**ATP synthase chloroplast subunit1 (ZEAMMB73_Zm00001d018069) in Zea mays**

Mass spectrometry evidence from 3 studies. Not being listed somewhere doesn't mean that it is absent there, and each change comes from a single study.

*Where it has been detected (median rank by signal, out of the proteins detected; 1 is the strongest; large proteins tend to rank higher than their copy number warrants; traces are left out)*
leaf (Zea mays with Bipolaris maydis) | no. 110 of 680 (1 study)
leaf | no. 180 of 1700 (1 study)

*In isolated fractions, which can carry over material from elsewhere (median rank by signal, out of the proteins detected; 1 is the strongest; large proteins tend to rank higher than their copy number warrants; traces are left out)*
leaf, depleted of abundant proteins | no. 380 of 2100 (1 study)

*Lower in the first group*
RuBisCO-depleted leaf extracts of maize inbred B73 | drought (10 days) vs well-watered, in inbred B73 | 1.9× (n=3)